# MSMEG_6092, Lsr2 protein in Mycolicibacterium smegmatis [A0R576]

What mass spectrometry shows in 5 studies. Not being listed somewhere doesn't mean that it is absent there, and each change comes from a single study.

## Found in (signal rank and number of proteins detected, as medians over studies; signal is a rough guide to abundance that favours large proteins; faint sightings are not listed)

cultured cells | rank 310 of 3600 (5 studies, 160 to 760)

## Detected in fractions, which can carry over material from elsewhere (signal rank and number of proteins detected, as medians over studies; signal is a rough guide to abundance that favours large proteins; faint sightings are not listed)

cultured cells, ribosomes | rank 97 of 3100 (1 study)

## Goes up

heat shock 45 °C for 3 h vs 37 °C, wild type — Mycolicibacterium smegmatis MC2 155 cultures grown in 7H9 medium — 1.6x (n=3)